== SCO4179 – Ferric nitrobindin-like protein in Streptomyces coelicolor ==

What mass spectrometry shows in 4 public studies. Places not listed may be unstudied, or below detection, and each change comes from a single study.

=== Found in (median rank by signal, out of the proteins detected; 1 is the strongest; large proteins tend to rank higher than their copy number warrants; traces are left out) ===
• cultured cells [#550 of 1900 (4 studies, 360 to 780)]

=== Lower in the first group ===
• strain 2H1I vs wild type — Streptomyces coelicolor colonies grown on SFM agar — 1.7x (n=3)
• strain 8H1B vs wild type — Streptomyces coelicolor colonies grown on SFM agar — 1.8x (n=3)
• strain 9H1A vs wild type — Streptomyces coelicolor colonies grown on SFM agar — 2.2x (n=3)
• strain 9H1B vs wild type — Streptomyces coelicolor colonies grown on SFM agar — 1.8x (n=3)